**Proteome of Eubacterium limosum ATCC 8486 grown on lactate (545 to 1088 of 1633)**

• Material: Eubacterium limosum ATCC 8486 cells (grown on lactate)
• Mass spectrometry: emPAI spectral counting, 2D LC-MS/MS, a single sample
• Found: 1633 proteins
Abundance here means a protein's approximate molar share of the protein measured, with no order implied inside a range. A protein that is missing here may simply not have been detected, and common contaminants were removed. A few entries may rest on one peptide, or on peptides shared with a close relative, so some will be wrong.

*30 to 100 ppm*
• WP_013378507.1, UDP-N-acetylglucosamine 1-carboxyvinyltransferase
• WP_013378529.1, HPr family phosphocarrier protein
• WP_013378595.1, arsenical resistance operon transcriptional repressor ArsD
• WP_013378671.1, microcompartment protein EutL
• WP_013378808.1, GntR family transcriptional regulator
• WP_013378867.1, dihydrofolate reductase
• WP_013378882.1, hypothetical protein
• WP_013379001.1, preprotein translocase subunit SecG
• WP_013379175.1, anti-sigma regulatory factor
• WP_013379244.1, histidine triad nucleotide-binding protein
• WP_013379273.1, DNA helicase PcrA
• WP_013379295.1, TetR family transcriptional regulator
• WP_013379420.1, DNA-binding transcriptional regulator
• WP_013379431.1, pyruvate dehydrogenase E1 subunit alpha
• WP_013379665.1, GTP pyrophosphokinase
• WP_013379825.1, hypothetical protein
• WP_013379861.1, hypothetical protein
• WP_013379926.1, DNA-binding response regulator
• WP_013380155.1, glucitol operon repressor
• WP_013380490.1, V-type ATP synthase subunit K
• WP_013380523.1, 50S ribosomal protein L35
• WP_013380723.1, hypothetical protein
• WP_013380741.1, hypothetical protein
• WP_013380746.1, selenium metabolism hydrolase
• WP_013380811.1, cytidylate kinase
• WP_013381039.1, citramalate synthase
• WP_013381050.1, phosphatase
• WP_013381057.1, iron transporter FeoA
• WP_013381058.1, hypothetical protein
• WP_013381142.1, lactoylglutathione lyase
• WP_013381181.1, hypothetical protein
• WP_013381192.1, 50S ribosomal protein L32
• WP_013381240.1, BMC domain-containing protein
• WP_013381443.1, homoserine kinase
• WP_013381533.1, aspartate kinase
• WP_013381582.1, acetolactate synthase small subunit
• WP_013381601.1, peptide deformylase
• WP_013381804.1, MarR family transcriptional regulator
• WP_013381854.1, 50S ribosomal protein L33
• WP_013382369.1, TIGR00266 family protein
• WP_013382418.1, GntR family transcriptional regulator
• WP_013382809.1, transcriptional regulator
• WP_013382825.1, single-stranded DNA-binding protein
• WP_013382832.1, sporulation initiation inhibitor Soj
• WP_038350620.1, hypothetical protein
• WP_038350630.1, xylulokinase
• WP_038350631.1, glycerol-3-phosphate dehydrogenase
• WP_038350645.1, alanine racemase
• WP_038350650.1
• WP_038350656.1, peptidase
• WP_038350662.1, hypothetical protein
• WP_038350666.1, capsular biosynthesis protein
• WP_038350672.1, hypothetical protein
• WP_038350679.1, homoserine dehydrogenase
• WP_038350712.1, dipeptide epimerase
• WP_038350713.1, ABC transporter ATP-binding protein
• WP_038350714.1, ABC transporter ATP-binding protein
• WP_038350718.1, aspartate aminotransferase
• WP_038350727.1, amidophosphoribosyltransferase
• WP_038350729.1, hydrolase
• WP_038350746.1, maltodextrin phosphorylase
• WP_038350748.1, hypothetical protein
• WP_038350785.1, ribonuclease Y
• WP_038350813.1, bifunctional folylpolyglutamate synthase/dihydrofolate synthase
• WP_038350826.1, chorismate mutase
• WP_038350828.1, 3-phosphoshikimate 1-carboxyvinyltransferase
• WP_038350829.1, 3-dehydroquinate synthase
• WP_038350838.1, hypothetical protein
• WP_038350849.1, lysophospholipase
• WP_038350863.1, 3-dehydroquinase
• WP_038350872.1, bifunctional glutamate--cysteine ligase/glutathione synthetase
• WP_038350873.1, thioredoxin-disulfide reductase
• WP_038350884.1, fatty acid-binding protein DegV
• WP_038350916.1, arginine deiminase
• WP_038350917.1, hypothetical protein
• WP_038350923.1, lactate utilization protein
• WP_038350926.1, Asp23/Gls24 family envelope stress response protein
• WP_038350950.1, gamma carbonic anhydrase family protein
• WP_038350957.1, aldolase
• WP_038350967.1, RNA methyltransferase
• WP_038350971.1, RNA-binding transcriptional accessory protein
• WP_038350984.1, histidine phosphatase family protein
• WP_038350990.1, glutamine-fructose-6-phosphate transaminase (isomerizing)
• WP_038350991.1, hypothetical protein
• WP_038351021.1, TIGR00299 family protein
• WP_038351048.1, ABC transporter ATP-binding protein
• WP_038351049.1, ABC transporter ATP-binding protein
• WP_038351069.1, amino acid ABC transporter ATPase
• WP_038351085.1, prevent-host-death protein
• WP_038351088.1, RNA degradosome polyphosphate kinase
• WP_038351102.1, cobalamin-binding protein
• WP_038351103.1, fructose-bisphosphatase class III
• WP_038351109.1, LysR family transcriptional regulator
• WP_038351148.1, gamma-glutamyl-phosphate reductase
• WP_038351209.1, hypothetical protein
• WP_038351210.1, hypothetical protein
• WP_038351225.1
• WP_038351251.1, exopolyphosphatase
• WP_038351256.1, NAD-dependent protein deacylase
• WP_038351262.1, endonuclease VII
• WP_038351311.1, molybdenum cofactor biosynthesis protein
• WP_038351315.1, YebC/PmpR family DNA-binding transcriptional regulator
• WP_038351316.1, bifunctional ADP-dependent NAD(P)H-hydrate dehydratase/NAD(P)H-hydrate epimerase
• WP_038351327.1, thiamine ABC transporter permease
• WP_038351332.1, ABC transporter ATP-binding protein
• WP_038351333.1, hypothetical protein
• WP_038351334.1, hypothetical protein
• WP_038351335.1, hypothetical protein
• WP_038351336.1, deoxycytidine triphosphate deaminase
• WP_038351337.1, cysteine desulfurase
• WP_038351338.1, tRNA 4-thiouridine(8) synthase ThiI
• WP_038351339.1, hypothetical protein
• WP_038351343.1, peptidase
• WP_038351361.1, ABC transporter ATP-binding protein
• WP_038351362.1, ABC transporter ATP-binding protein
• WP_038351363.1, serine acetyltransferase
• WP_038351391.1, PFL family protein
• WP_038351397.1, UDP-N-acetylmuramoyl-L-alanine--D-glutamate ligase
• WP_038351401.1, hypothetical protein
• WP_038351404.1, NUDIX domain-containing protein
• WP_038351417.1, DNA topoisomerase I
• WP_038351432.1, nucleic acid-binding protein
• WP_038351434.1, ribosome-binding factor A
• WP_038351439.1, fructose-bisphosphate aldolase
• WP_038351445.1, NAD(P)-dependent oxidoreductase
• WP_038351460.1, selenium-dependent xanthine dehydrogenase
• WP_038351462.1, putative selenate reductase subunit YgfK
• WP_038351475.1, sulfurtransferase-like selenium metabolism protein YedF
• WP_038351481.1, molybdate ABC transporter substrate-binding protein
• WP_038351484.1
• WP_038351487.1, ATP synthase subunit B
• WP_038351490.1, NAD-dependent epimerase
• WP_038351494.1, carbonic anhydrase
• WP_038351512.1, phenylacetate--CoA ligase
• WP_038351513.1, glutamine--tRNA ligase
• WP_038351544.1, ferredoxin
• WP_038351551.1, pyridoxal kinase
• WP_038351598.1, GNAT family N-acetyltransferase
• WP_038351618.1, hypothetical protein
• WP_038351621.1, anaerobic sulfite reductase subunit A
• WP_038351622.1, anaerobic sulfite reductase subunit B
• WP_038351623.1, sulfite reductase subunit C
• WP_038351643.1, hypothetical protein
• WP_038351651.1, MFS transporter
• WP_038351662.1, hypothetical protein
• WP_038351663.1, amino acid lyase
• WP_038351682.1, hypothetical protein
• WP_038351688.1, secondary thiamine-phosphate synthase enzyme
• WP_038351740.1, hypothetical protein
• WP_038351779.1, hypothetical protein
• WP_038351794.1, formylmethanofuran dehydrogenase
• WP_038351833.1, hypothetical protein
• WP_038351842.1, hypothetical protein
• WP_038351860.1, membrane protein
• WP_038351874.1, 16S rRNA (adenine(1518)-N(6)/adenine(1519)-N(6))-dimethyltransferase
• WP_038351881.1, imidazole glycerol phosphate synthase subunit HisH
• WP_038351899.1, hydrogenase
• WP_038351901.1, (4Fe-4S)-binding protein
• WP_038351925.1, hypothetical protein
• WP_038351974.1, hypothetical protein
• WP_038351975.1, alpha-ketoacid dehydrogenase subunit beta
• WP_038351983.1, aminotransferase
• WP_038352009.1, glycerol kinase
• WP_038352034.1, type I glutamate--ammonia ligase
• WP_038352052.1, methyltransferase
• WP_038352054.1, B12-binding domain-containing radical SAM protein
• WP_038352120.1, hypothetical protein
• WP_038352189.1, ATP-binding protein
• WP_038352191.1, AraC family transcriptional regulator
• WP_038352192.1, Fe-S cluster protein
• WP_038352194.1, serine/threonine protein phosphatase
• WP_038352208.1, tryptophan--tRNA ligase
• WP_038352226.1, DNA polymerase III, subunit gamma and tau
• WP_038352228.1, 2-oxoacid:ferredoxin oxidoreductase subunit alpha
• WP_038352229.1, 2-oxoacid ferredoxin oxidoreductase
• WP_038352250.1, precorrin-3B C(17)-methyltransferase
• WP_038352252.1, precorrin-4 C(11)-methyltransferase
• WP_038352254.1, delta-aminolevulinic acid dehydratase
• WP_038352258.1, phenylacetate--CoA ligase
• WP_038352262.1, precorrin-2 C(20)-methyltransferase
• WP_038352270.1, S-methyl-5-thioribose-1-phosphate isomerase
• WP_038352294.1, aspartate aminotransferase family protein
• WP_038352351.1, macrolide ABC transporter ATP-binding protein
• WP_038352381.1, nitroreductase
• WP_038352386.1, methanol--corrinoid methyltransferase
• WP_038352409.1, cyclase
• WP_038352411.1, cysteine methyltransferase
• WP_038352415.1, Nif3-like dinuclear metal center hexameric protein
• WP_038352419.1, metal-binding protein
• WP_038352421.1, hypothetical protein
• WP_038352433.1, flotillin family protein
• WP_038352452.1, hydroxylamine reductase
• WP_038352476.1, orotidine 5'-phosphate decarboxylase
• WP_038352478.1, dihydroorotate dehydrogenase
• WP_038352481.1, glutamine amidotransferase
• WP_038352493.1, nicotinate phosphoribosyltransferase
• WP_038352494.1, threonylcarbamoyl-AMP synthase
• WP_038352524.1, hypothetical protein
• WP_038352532.1, uracil-DNA glycosylase
• WP_038352540.1, 23S rRNA (guanosine(2251)-2'-O)-methyltransferase RlmB
• WP_038352561.1, aldehyde dehydrogenase
• WP_038352569.1, hypothetical protein
• WP_038352581.1, SAM-dependent methyltransferase
• WP_038352583.1, hypothetical protein
• WP_038352589.1, aspartate kinase
• WP_038352610.1, serine hydroxymethyltransferase
• WP_038352615.1, hypothetical protein
• WP_038352624.1, hypothetical protein
• WP_038352625.1, RNA-binding protein
• WP_038352634.1, serine/threonine protein kinase
• WP_038352635.1, serine/threonine protein phosphatase
• WP_038352639.1, methionyl-tRNA formyltransferase
• WP_038352659.1, thiamine phosphate synthase
• WP_038352660.1, phosphomethylpyrimidine synthase
• WP_038352666.1, hypothetical protein
• WP_038352670.1, HDIG domain-containing protein
• WP_038352682.1, [FeFe] hydrogenase H-cluster maturation GTPase HydF
• WP_038352703.1, DNA-binding response regulator
• WP_038352717.1, hypothetical protein
• WP_038352754.1, hypothetical protein
• WP_038352755.1, peroxiredoxin
• WP_038352772.1, M18 family aminopeptidase
• WP_038352774.1, hypothetical protein
• WP_038352776.1, VWA domain-containing protein
• WP_038352792.1, glycerol dehydrogenase
• WP_038352794.1, BMP family ABC transporter substrate-binding protein
• WP_038352798.1, CoA-disulfide reductase
• WP_038352803.1, farnesyl-diphosphate synthase
• WP_038352811.1, elongation factor 4
• WP_038352816.1, alpha/beta hydrolase
• WP_038352818.1, aspartate--tRNA ligase
• WP_038352831.1, protein translocase subunit SecD
• WP_038352832.1, glutamate--tRNA ligase
• WP_038352867.1, hypothetical protein
• WP_038352878.1, hypothetical protein
• WP_038352884.1, oxidoreductase
• WP_038352885.1, hypothetical protein
• WP_038352897.1, NAD(P)-dependent oxidoreductase
• WP_038352898.1, peptidase T
• WP_038352900.1, fatty acid-binding protein DegV
• WP_038352901.1, phosphatase
• WP_038352903.1, hypothetical protein
• WP_038352909.1, hypothetical protein
• WP_038352910.1, anaerobic ribonucleoside triphosphate reductase
• WP_038352917.1, homocysteine methyltransferase
• WP_038352921.1, preprotein translocase subunit SecA
• WP_038352926.1, Holliday junction branch migration DNA helicase RuvB
• WP_038352927.1, Holliday junction branch migration protein RuvA
• WP_038352995.1, alanine--tRNA ligase
• WP_038352999.1, cysteine desulfurase NifS
• WP_038353005.1, peptide deformylase
• WP_038353008.1, pyridine nucleotide-disulfide oxidoreductase
• WP_038353017.1, acyl-CoA dehydrogenase
• WP_038353024.1, type III pantothenate kinase
• WP_038353037.1, pur operon repressor
• WP_038353046.1, ADP-ribose pyrophosphatase
• WP_038353047.1, desulfoferrodoxin
• WP_038353050.1, RNA helicase
• WP_038353054.1, amino acid ABC transporter permease
• WP_038353056.1, hypothetical protein
• WP_038353062.1, hypothetical protein
• WP_038353067.1, UDP-glucose 6-dehydrogenase
• WP_038353068.1, glycosyl transferase family 2
• WP_038353082.1, starch synthase
• WP_038353096.1, acetolactate synthase, large subunit, biosynthetic type
• WP_038353137.1, ATP-dependent Clp protease proteolytic subunit
• WP_038353176.1, teichoic acid ABC transporter ATP-binding protein
• WP_038353180.1, hypothetical protein
• WP_038353182.1, phenylacetate--CoA ligase
• WP_038353188.1, butanol dehydrogenase
• WP_038353200.1, hypothetical protein
• WP_038353202.1, hypothetical protein
• WP_038353222.1, ABC transporter ATP-binding protein
• WP_038353223.1, ABC transporter ATP-binding protein
• WP_038353225.1, iron ABC transporter ATP-binding protein
• WP_038353228.1, ECF transporter S component
• WP_038353248.1, hypothetical protein
• WP_038353286.1, stage 0 sporulation protein
• WP_038353292.1, FAD-dependent oxidoreductase
• WP_038353303.1, hypothetical protein
• WP_038353304.1, chromosome partitioning protein ParB
• WP_038353306.1, 16S rRNA methyltransferase G
• WP_038353307.1, tRNA uridine 5-carboxymethylaminomethyl modification enzyme GidA
• WP_038353308.1, tRNA modification GTPase
• WP_038353312.1, chromosomal replication initiation protein DnaA
• WP_038353314.1, RNA-binding protein
• WP_038353316.1, DNA gyrase subunit B
• WP_038353317.1, DNA gyrase subunit A
• WP_038353324.1, hypothetical protein
• WP_038353336.1, hypothetical protein
• WP_038353422.1, 3-deoxy-7-phosphoheptulonate synthase
• WP_038353424.1, hydrolase TatD
• WP_038353428.1, type I-B CRISPR-associated protein Cas5
• WP_038353438.1, peptidase S1
• WP_038353451.1, 3-dehydroquinate synthase
• WP_038353452.1, haloacid dehalogenase
• WP_038353454.1, PTS sorbitol transporter subunit IIB
• WP_038353519.1, ATP-dependent protease
• WP_038353526.1, ribulokinase
• WP_038353528.1, glycerol-1-phosphate dehydrogenase
• WP_038353534.1, RNase III inhibitor
• WP_038353542.1, flavin reductase
• WP_038353547.1, LysR family transcriptional regulator
• WP_038353569.1, glycerol-3-phosphate dehydrogenase
• WP_038353571.1, carbohydrate kinase
• WP_038353572.1, hypothetical protein
• WP_038353579.1, MOSC domain-containing protein
• WP_038353637.1, hypothetical protein
• WP_038353676.1, transcriptional regulator
• WP_038353678.1, carbohydrate kinase
• WP_038353681.1, deoxyribose-phosphate aldolase
• WP_038353693.1, FdhC protein
• WP_038353699.1, hypothetical protein
• WP_038353726.1, translational GTPase TypA
• WP_038353797.1, hydrogenase
• WP_038353864.1, catabolite control protein A
• WP_038353867.1, fumarate hydratase
• WP_038353872.1, GTP-binding protein YchF
• WP_038353875.1, RNA-binding protein
• WP_038353876.1
• WP_038353884.1, hypothetical protein
• WP_038353886.1, tryptophan synthase subunit beta
• WP_038353889.1, anthranilate phosphoribosyltransferase
• WP_038353890.1, glutamine amidotransferase
• WP_038353891.1, anthranilate synthase component I
• WP_038353901.1, hypothetical protein
• WP_038353902.1, 1-deoxy-D-xylulose-5-phosphate reductoisomerase
• WP_038353912.1, hypothetical protein
• WP_038353916.1, ribosome biogenesis GTPase Der
• WP_038353921.1, MacB-like periplasmic core domain protein
• WP_038353922.1, peptide ABC transporter ATP-binding protein
• WP_038353926.1, malonyl CoA-acyl carrier protein transacylase
• WP_038353929.1, ketoacyl-ACP synthase III
• WP_038353932.1, acetyl-CoA carboxylase biotin carboxylase subunit
• WP_038353936.1, alcohol dehydrogenase
• WP_038353962.1, DNA-binding response regulator
• WP_038353970.1, hypothetical protein
• WP_038353998.1, amino acid ABC transporter ATPase
• WP_038354013.1, valine--tRNA ligase
• WP_038354044.1, hypothetical protein
• WP_038354057.1, pyrroline-5-carboxylate reductase
• WP_038354118.1, shikimate dehydrogenase
• WP_038354120.1, hypothetical protein
• WP_038354126.1, non-canonical purine NTP pyrophosphatase
• WP_038354127.1, ribonuclease PH
• WP_038354130.1, DNA ligase (NAD(+)) LigA
• WP_038354132.1, hypothetical protein
• WP_038354154.1, hypothetical protein
• WP_038354166.1, hypothetical protein
• WP_038354168.1, phosphate--AMP phosphotransferase
• WP_038354174.1, glyoxalase/bleomycin resistance/dioxygenase family protein
• WP_038354186.1, ATP-dependent chaperone ClpB
• WP_038354187.1, hypothetical protein
• WP_038354224.1, signal recognition particle protein
• WP_038354226.1, signal recognition particle-docking protein FtsY
• WP_038354229.1, phosphate acyltransferase
• WP_038354232.1, aminopeptidase
• WP_038354262.1, translation initiation factor IF-1
• WP_038354277.1, hypothetical protein
• WP_052237013.1, hypothetical protein
• WP_052237017.1, hypothetical protein
• WP_052237021.1, antiterminator
• WP_052237026.1, hypothetical protein
• WP_052237036.1, hypothetical protein
• WP_052237042.1, hypothetical protein
• WP_052237059.1, ABC transporter permease
• WP_052237062.1, phosphoglycolate phosphatase
• WP_052237108.1, electron transporter RnfB
• WP_052237158.1, hypothetical protein
• WP_052237180.1, hypothetical protein
• WP_052237223.1, hypothetical protein
• WP_052237231.1, cobalt-precorrin-5B (C(1))-methyltransferase
• WP_052237243.1, hypothetical protein
• WP_052237246.1, GntR family transcriptional regulator
• WP_052237262.1, prepilin-type cleavage/methylation domain-containing protein
• WP_052237278.1, amidohydrolase
• WP_052237284.1, HAD family hydrolase
• WP_052237304.1, hypothetical protein
• WP_052237307.1, S26 family signal peptidase
• WP_052237311.1, hypothetical protein
• WP_052237339.1, 3-dehydroquinate synthase
• WP_052237345.1, hypothetical protein
• WP_052237368.1, thiol reductase thioredoxin
• WP_052237371.1, methionine--tRNA ligase
• WP_052237373.1, pyridoxal 5'-phosphate synthase glutaminase subunit PdxT
• WP_052237375.1, hypothetical protein
• WP_052237377.1, hypothetical protein
• WP_052237430.1, phosphate butyryltransferase
• WP_052237452.1, phosphoenolpyruvate synthase regulatory protein
• WP_052237455.1, hypothetical protein
• WP_073381875.1, peptide chain release factor 2
• WP_074617401.1, 3-deoxy-7-phosphoheptulonate synthase
• WP_081571045.1, hypothetical protein
• WP_081571110.1, B12 lower ligand biosynthesis radical SAM protein BzaD
• WP_081571127.1, flavoprotein
• WP_081571148.1, HPr(Ser) kinase/phosphatase
• WP_081571152.1, endopeptidase La
• WP_081571153.1, MBL fold metallo-hydrolase
• WP_081571158.1, phosphate transporter
• WP_081571237.1, hypothetical protein
• WP_081571243.1, 16S rRNA processing protein RimM
• WP_081571245.1, acyl-CoA dehydrogenase
• WP_081571279.1, hypothetical protein
• WP_081571297.1, lipid carrier--UDP-N-acetylgalactosaminyltransferase
• WP_081571300.1, hypothetical protein
• WP_081571359.1, hypothetical protein
• WP_081571361.1, glutathione ABC transporter permease GsiC

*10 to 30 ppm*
• WP_013379174.1, hypothetical protein
• WP_013379239.1, propanediol utilization protein PduU
• WP_013379270.1, DNA-binding response regulator
• WP_013380011.1, glutamine ABC transporter permease
• WP_013380015.1, hypothetical protein
• WP_013380560.1, phosphopantothenoylcysteine decarboxylase
• WP_013380719.1, V-type ATP synthase subunit D
• WP_013381054.1, flavodoxin
• WP_013381789.1, YihA family ribosome biogenesis GTP-binding protein
• WP_013382317.1, hypothetical protein
• WP_013382320.1, ethanolamine utilization Fe-S center protein
• WP_013382362.1, hypothetical protein
• WP_013382408.1, aspartate carbamoyltransferase regulatory subunit
• WP_013382571.1, cation diffusion facilitator family transporter
• WP_038350635.1, ferrous iron transporter B
• WP_038350643.1, ribonuclease H
• WP_038350651.1, excinuclease ABC subunit B
• WP_038350652.1, carboxyl-terminal processing protease
• WP_038350664.1, hypothetical protein
• WP_038350667.1, hypothetical protein
• WP_038350721.1, tungsten ABC transporter substrate-binding protein
• WP_038350747.1, DNA-binding protein WhiA
• WP_038350874.1, thioredoxin-disulfide reductase
• WP_038350959.1, carbohydrate kinase
• WP_038351027.1, hypothetical protein
• WP_038351087.1, phosphatase
• WP_038351120.1, hypothetical protein
• WP_038351250.1, hypothetical protein
• WP_038351252.1, phosphoglyceromutase
• WP_038351279.1, 4Fe-4S ferredoxin
• WP_038351317.1, tRNA (N6-isopentenyl adenosine(37)-C2)-methylthiotransferase MiaB
• WP_038351323.1, Trk system potassium transport protein TrkA
• WP_038351340.1, arylesterase
• WP_038351351.1, acetyltransferase
• WP_038351395.1, hypothetical protein
• WP_038351399.1, undecaprenyldiphospho-muramoylpentapeptide beta-N- acetylglucosaminyltransferase
• WP_038351409.1, hypothetical protein
• WP_038351443.1, PTS sorbitol transporter subunit IIB
• WP_038351466.1, knotted carbamoyltransferase YgeW
• WP_038351493.1, NAD-dependent epimerase
• WP_038351495.1, hypothetical protein
• WP_038351531.1, hypothetical protein
• WP_038351557.1, hypothetical protein
• WP_038351575.1, hypothetical protein
• WP_038351593.1, hypothetical protein
• WP_038351597.1, N-acetyltransferase
• WP_038351616.1, flavoprotein
• WP_038351742.1, MBL fold metallo-hydrolase
• WP_038351824.1, hypothetical protein
• WP_038351872.1, transcriptional regulator
• WP_038351898.1, aldehyde ferredoxin oxidoreductase
• WP_038351982.1, phage-shock protein
• WP_038351984.1, hypothetical protein
• WP_038352002.1, PTS fructose transporter subunit IIC
• WP_038352069.1, sorbitol dehydrogenase
• WP_038352079.1, hypothetical protein
• WP_038352139.1, glutathione peroxidase
• WP_038352142.1, 50S ribosomal protein L11 methyltransferase
• WP_038352209.1, glutamate racemase
• WP_038352246.1, adenosylcobinamide kinase/adenosylcobinamide phosphate guanyltransferase
• WP_038352255.1, uroporphyrinogen III methyltransferase
• WP_038352356.1, lactate permease
• WP_038352423.1, CsbD family protein
• WP_038352424.1, glutamate 5-kinase
• WP_038352425.1, galactosyldiacylglycerol synthase
• WP_038352427.1, 30S ribosomal protein S12 methylthiotransferase RimO
• WP_038352429.1, competence/damage-inducible protein A
• WP_038352475.1, dihydroorotase
• WP_038352518.1, DNA-binding response regulator
• WP_038352606.1, endonuclease MutS2
• WP_038352654.1, 2-hydroxyacid dehydrogenase
• WP_038352684.1, hypothetical protein
• WP_038352710.1, DNA repair protein RecN
• WP_038352711.1, arginine repressor
• WP_038352775.1, hypothetical protein
• WP_038352810.1, transcription termination factor Rho
• WP_038352821.1, competence protein TfoX
• WP_038352822.1, hypothetical protein
• WP_038352829.1, (p)ppGpp synthetase
• WP_038352916.1, FMN-binding domain-containing protein
• WP_038352924.1, tRNA-guanine(34) transglycosylase
• WP_038352966.1, serine/threonine protein phosphatase
• WP_038352989.1, peptidase U32
• WP_038353019.1, enoyl-CoA hydratase
• WP_038353021.1, hypothetical protein
• WP_038353031.1, nucleoside triphosphate pyrophosphohydrolase
• WP_038353058.1, transcriptional regulator
• WP_038353064.1, glycosyl transferase family 2
• WP_038353078.1, 1,4-alpha-glucan branching enzyme
• WP_038353079.1, maltodextrin phosphorylase
• WP_038353083.1, alpha-amylase
• WP_038353189.1, ABC transporter
• WP_038353264.1, GNAT family N-acetyltransferase
• WP_038353270.1, flavoprotein
• WP_038353273.1, hypothetical protein
• WP_038353295.1, phosphoesterase
• WP_038353333.1, hypothetical protein
• WP_038353381.1, hypothetical protein
• WP_038353425.1, CRISPR-associated endoribonuclease Cas6
• WP_038353450.1, sorbitol operon regulator SorC2
• WP_038353524.1, Fe-S oxidoreductase
• WP_038353557.1, carbamoyl phosphate synthase large subunit
• WP_038353575.1, molybdopterin molybdenumtransferase MoeA
• WP_038353578.1, cyclic pyranopterin monophosphate synthase MoaC
• WP_038353683.1, phosphoglycolate phosphatase
• WP_038353863.1, lipoate--protein ligase
• WP_038353866.1, fumarate hydratase
• WP_038353888.1, indole-3-glycerol-phosphate synthase
• WP_038353920.1, calcium-translocating P-type ATPase, PMCA-type
• WP_038353928.1, 2-nitropropane dioxygenase
• WP_038353935.1, hypothetical protein
• WP_038353946.1, glycerol dehydrogenase
• WP_038354001.1, ribosome silencing factor RsfS
• WP_038354055.1, tRNA (adenosine(37)-N6)-threonylcarbamoyltransferase complex dimerization subunit type 1 TsaB
• WP_038354133.1, dephospho-CoA kinase
• WP_038354134.1, DNA polymerase I
• WP_038354255.1, hypothetical protein
• WP_052237079.1, hypothetical protein
• WP_052237126.1, hypothetical protein
• WP_052237172.1, Crp/Fnr family transcriptional regulator
• WP_052237192.1, hypothetical protein
• WP_052237193.1, hypothetical protein
• WP_052237226.1, bifunctional metallophosphatase/5'-nucleotidase
• WP_052237273.1, hypothetical protein
• WP_052237288.1, fibronectin-binding protein
• WP_052237404.1, hypothetical protein
• WP_052237465.1, di-trans,poly-cis-decaprenylcistransferase
• WP_081474188.1, hypothetical protein
• WP_081571135.1, hypothetical protein
• WP_081571144.1, hypothetical protein
• WP_081571180.1, hypothetical protein
• WP_081571191.1, hypothetical protein
• WP_081571213.1, hypothetical protein
• WP_081571252.1, hypothetical protein
• WP_081571265.1, RNA polymerase subunit sigma-24
• WP_081571315.1, ABC transporter substrate-binding protein
• WP_081571353.1, Holliday junction resolvase RuvX